Janus kinase and microtubule-interacting protein 2 (JAKMIP2) in Homo sapiens

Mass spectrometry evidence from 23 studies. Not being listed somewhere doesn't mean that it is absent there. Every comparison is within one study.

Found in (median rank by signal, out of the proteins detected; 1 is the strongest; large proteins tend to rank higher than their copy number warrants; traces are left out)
- vertebra bone marrow — no. 400 of 5400 (1 study)
- pelvis bone marrow — no. 620 of 5500 (1 study)
- pelvis — no. 730 of 5400 (1 study)
- vertebra — no. 1000 of 5700 (1 study)
- CA1 region of hippocampus — no. 1400 of 5300 (1 study)
- iPSC-derived neural cells — no. 2000 of 8300 (1 study)
- skull bone marrow — no. 1500 of 4300 (1 study)
- skull — no. 1700 of 5100 (1 study)
- prefrontal cortex — no. 2700 of 8500 (1 study)
- iPSC-derived neuronal cells — no. 3200 of 7600 (1 study)
- SeAx cells — no. 2300 of 3500 (1 study)
- white matter — no. 3200 of 6900 (1 study)
- induced neurons — no. 4100 of 8100 (2 studies, 3600 to 4700)
- cerebral organoids — no. 4200 of 7800 (1 study)
- entorhinal cortex — no. 3300 of 4800 (1 study)
- cortical organoids — no. 3700 of 6100 (1 study)
- Ewing sarcoma cells — no. 4200 of 7300 (1 study)
- hippocampus — no. 3600 of 5300 (1 study)
- cerebral cortex — no. 3800 of 5600 (1 study)
- HEK293 cells — no. 5400 of 8700 (1 study)
- iPSC-derived dopaminergic neurons — no. 5500 of 8800 (1 study)

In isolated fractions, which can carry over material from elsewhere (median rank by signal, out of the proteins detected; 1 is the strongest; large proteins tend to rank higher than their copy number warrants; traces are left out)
- NALM-6 cells, SMA-resistant membranes — no. 52 of 580 (1 study)
- K562 cells, SMA-resistant membranes — no. 68 of 710 (1 study)

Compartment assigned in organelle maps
- nucleus (UniProt gives Golgi) — NCI-H2009 cells

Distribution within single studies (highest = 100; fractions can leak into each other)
- MOLT-13 cells 100, MOLT-14 cells 76, PF-382 cells 32, PEER cells 22, down to SUP-B15 cells 3
- pelvis 100, vertebra 66, skull 42

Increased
- 20 µM E2 vs untreated [human BT474 breast cancer cells]: 1.6x (n=4)
- cortical organoids (IDMA medium) vs undifferentiated iPSCs [10-week cortical organoids differentiated from human induced pluripotent stem cells vs human induced pluripotent stem cells (UCLiOO017-A-1 line)]: quantified only in IDMA organoid (n=3)
- cortical organoids (BrainPhys medium) vs undifferentiated iPSCs [10-week cortical organoids differentiated from human induced pluripotent stem cells vs human induced pluripotent stem cells (UCLiOO017-A-1 line)]: quantified only in BrainPhys organoid (n=3)
- Ngn2-induced neurons (18 days) vs hiPSCs [human hiPSC-derived Ngn2-induced neurons vs human hiPSCs]: 6.6x (n=2)
- day 1 vs day 0 of neuronal differentiation [H9 human embryonic stem cells differentiating into induced neurons by NGN2 induction]: 2x (n=2)
- day 2 vs day 0 of neuronal differentiation [H9 human embryonic stem cells differentiating into induced neurons by NGN2 induction]: 3.1x (n=2)
- day 4 vs day 0 of neuronal differentiation [H9 human embryonic stem cells differentiating into induced neurons by NGN2 induction]: 4x (n=2)
- day 6 vs day 0 of neuronal differentiation [H9 human embryonic stem cells differentiating into induced neurons by NGN2 induction]: 3.9x (n=2); this study has 3 more such comparisons
- day 7 of neuronal induction vs undifferentiated iPSCs [human iPSC-derived cells carrying doxycycline-inducible NGN2, cultured feeder-free]: quantified only in Day 7 neurons (n=3)
- day 14 of neuronal induction vs undifferentiated iPSCs [human iPSC-derived cells carrying doxycycline-inducible NGN2, cultured feeder-free]: quantified only in Day 14 neurons (n=3)
- day 21 of neuronal differentiation vs undifferentiated iPSCs [human KOLF2.1J iPSCs differentiated into neurons in culture]: 2.6x (n=5)
- day 28 of neuronal differentiation vs undifferentiated iPSCs [human KOLF2.1J iPSCs differentiated into neurons in culture]: 2.5x (n=5)
- day 5 vs day 3 of doxycycline-induced NGN3 differentiation [human NGN3-inducible iPSC-derived neurons (NGN3m line) differentiated in culture]: 2.4x (n=3)
- day 3 vs day 0 of neuronal induction, 2D culture [human ReNcell neural stem cells differentiated into neurons]: 2.3x (n=2)
- day 8 vs day 0 of neuronal induction, 2D culture [human ReNcell neural stem cells differentiated into neurons]: 2.9x (n=2)
- day 18 vs day 0 of neuronal induction, 2D culture [human ReNcell neural stem cells differentiated into neurons]: 2.3x (n=2)
- day 3 vs day 0 of neuronal induction, 3D culture [human ReNcell neural stem cells differentiated into neurons]: 2x (n=2); this study has 2 more such comparisons

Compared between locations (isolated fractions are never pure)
- skull vs pelvis [Homo sapiens]: 2x lower (n=15)